**ATF5 Isoform of Q9Y2D1, Cyclic AMP-dependent transcription factor ATF-5, Homo sapiens**

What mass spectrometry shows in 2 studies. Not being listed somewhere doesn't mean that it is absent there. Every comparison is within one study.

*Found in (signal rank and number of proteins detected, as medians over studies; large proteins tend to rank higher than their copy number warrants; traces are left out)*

- SW480 cells  #5300 of 8500 (1 study)

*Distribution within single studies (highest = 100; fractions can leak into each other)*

- white adipose tissue 100, adipocytes 69, stromal vascular fraction 18

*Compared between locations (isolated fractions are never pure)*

- primary adipocytes vs stromal vascular fraction [Homo sapiens]: 2.6-fold higher (n=7)
- whole adipose tissue vs stromal vascular fraction [Homo sapiens]: 4.4-fold higher (n=7)